SF3B4 – Splicing factor 3b subunit 4, Bos taurus [F1MWR2]

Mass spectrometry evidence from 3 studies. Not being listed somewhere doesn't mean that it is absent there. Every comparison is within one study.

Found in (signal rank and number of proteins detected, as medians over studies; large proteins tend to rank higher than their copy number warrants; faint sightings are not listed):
- myoblasts; no. 1400 of 4800 (1 study)
- blastocyst; no. 980 of 2000 (1 study)
- testis; no. 2500 of 4400 (1 study)

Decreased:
- conventional differentiation medium vs undifferentiated myoblasts in myoblast medium, in primary bovine myoblast lines derived from skeletal muscle and expanded in culture: 1.7-fold (n=2)